TPM4, Tropomyosin alpha-4 chain in Equus caballus

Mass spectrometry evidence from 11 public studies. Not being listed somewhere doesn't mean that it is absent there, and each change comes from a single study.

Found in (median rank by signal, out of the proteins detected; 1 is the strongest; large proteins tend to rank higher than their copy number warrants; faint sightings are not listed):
• deep digital flexor tendon	no. 38 of 3900 (1 study)
• superficial digital flexor tendon	no. 42 of 4600 (1 study)
• common digital extensor tendon	no. 40 of 3800 (1 study)
• endometrium	no. 35 of 2000 (1 study)
• myofibroblasts	no. 65 of 3200 (1 study)
• dental pulp	no. 120 of 880 (1 study)
• synovial fluid	no. 120 of 670 (1 study)
• articular cartilage	no. 670 of 3000 (1 study)
• left atrium	no. 780 of 3100 (3 studies, 91 to 1700)
• right atrium	no. 1100 of 3900 (2 studies, 110 to 2000)
• left ventricle	no. 1200 of 3600 (2 studies, 110 to 2300)
• right ventricle	no. 2500 of 4600 (1 study)

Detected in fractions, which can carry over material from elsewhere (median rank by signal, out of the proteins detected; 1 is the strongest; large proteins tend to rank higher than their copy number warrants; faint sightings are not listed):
• superficial digital flexor tendon, interfascicular matrix	no. 37 of 370 (1 study)
• superficial digital flexor tendon, fascicles	no. 52 of 230 (1 study)
• myofibroblasts, culture medium	no. 100 of 610 (1 study)
• co-culture, culture medium	no. 120 of 600 (1 study)
• blood plasma, depleted of abundant proteins	no. 270 of 930 (1 study)